**Sorbs1 (Sorbin and SH3 domain containing 1) in Rattus norvegicus**

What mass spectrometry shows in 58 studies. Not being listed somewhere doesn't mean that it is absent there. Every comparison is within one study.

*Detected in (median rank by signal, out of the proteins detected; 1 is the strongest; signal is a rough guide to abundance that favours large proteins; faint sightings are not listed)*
  atrial cardiomyocytes  rank 190 of 4400 (1 study)
  heart left ventricle  rank 200 of 3000 (4 studies, 120 to 380)
  ependymal cells  rank 180 of 1100 (1 study)
  left atrium  rank 450 of 5600 (1 study)
  right atrium  rank 460 of 5700 (1 study)
  colon  rank 280 of 1800 (1 study)
  right ventricle  rank 500 of 5300 (1 study)
  heart  rank 360 of 2100 (9 studies, middle half 300 to 420)
  left ventricle  rank 570 of 5400 (1 study)
  neurointermediate lobe of pituitary  rank 1100 of 7400 (2 studies, 810 to 1300)
  trigeminal ganglion  rank 980 of 4800 (1 study)
  cerebral cortex  rank 1000 of 3900 (1 study)
  cerebellum molecular layer  rank 1200 of 5100 (1 study)
  bone marrow mesenchymal stromal cells  rank 1400 of 7300 (1 study)
  cerebellar white matter  rank 1300 of 4900 (1 study)
  kidney  rank 1400 of 5100 (3 studies, 1100 to 2000)
  medial prefrontal cortex  rank 1400 of 4500 (1 study)
  nucleus accumbens  rank 1700 of 5900 (2 studies, 750 to 2600)
  Sertoli cells  rank 1400 of 4400 (1 study)
  plantaris muscle  rank 730 of 1100 (1 study)
  prostate  rank 1400 of 3900 (1 study)
  liver  rank 1300 of 3500 (4 studies, 1200 to 2100)
  cortical neurons  rank 1700 of 4700 (1 study)
  frontal cortex  rank 1900 of 5800 (2 studies, 580 to 3200)
  medial amygdala  rank 1900 of 4500 (1 study)
  hippocampus  rank 2000 of 4800 (7 studies, 1000 to 6100)
  lung  rank 2700 of 7600 (2 studies, 1700 to 3800)
  neocortex  rank 1900 of 3300 (1 study)
  spinal cord  rank 2800 of 7100 (1 study)
  brain  rank 2000 of 3300 (3 studies, 1500 to 2200)
  skeletal muscle  rank 2100 of 3400 (1 study)
  submandibular gland  rank 2400 of 4700 (1 study)
  oligodendrocyte precursor cells  rank 2100 of 3400 (1 study)
  INS-1E cells  rank 4200 of 10000 (1 study)
  testis  rank 3400 of 5600 (1 study)
  cultured neuronal cells  rank 4300 of 6300 (1 study)

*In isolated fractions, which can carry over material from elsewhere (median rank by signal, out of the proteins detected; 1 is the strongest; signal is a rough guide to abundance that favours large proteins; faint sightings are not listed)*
  frontal cortex, synaptosomes  rank 590 of 6700 (1 study)
  INS-1E cells, nucleus  rank 1100 of 9300 (1 study)
  right ventricle, mitochondria  rank 700 of 2500 (1 study)
  liver, microsomes  rank 1200 of 5400 (1 study)

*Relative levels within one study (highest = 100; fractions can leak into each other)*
  lung 100, kidney 90, skeletal muscle 65, testis 35
  fractions of INS-1E cells: nucleus 100, cytoplasm 12, whole 11, membranes 2

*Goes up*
  NHE6 knockout vs wild type [hippocampus of 8.5-month-old male rats]: 1.4-fold (n=7)
  7-day myotubes vs undifferentiated myoblasts [membrane-enriched fraction of rat L6 myoblast cell line differentiated into myotubes]: 1.7-fold (n=3)

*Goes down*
  Tbx18 transduction vs GFP transduction [neonatal rat ventricular myocytes in culture]: 1.3-fold (n=5)

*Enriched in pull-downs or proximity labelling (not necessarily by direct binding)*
  AKAP2 immunoprecipitation vs control IgG [anti-AKAP2 immunoprecipitations from primary rat cardiac fibroblasts]: quantified only in AKAP2 IP (n=3)
  Cypher-BioID2 pull-down vs BioID2 alone [streptavidin pull-downs of biotinylated proteins from neonatal rat ventricular cardiomyocytes expressing BioID2]: 2.2-fold (n=3)

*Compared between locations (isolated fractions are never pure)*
  membrane fraction vs total lysate [Rattus norvegicus INS-1E cells]: 5.1-fold lower (n=3)
  nucleus vs total lysate [Rattus norvegicus INS-1E cells]: 8.9-fold higher (n=3)
  testis vs kidney [Rattus norvegicus]: 2.5-fold lower (n=4)

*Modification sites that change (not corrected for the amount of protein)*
  S15 phosphorylation (P84109): hyperosmotic stress vs untreated [differentiated rat L6 myotubes]: 4.5-fold higher (n=3)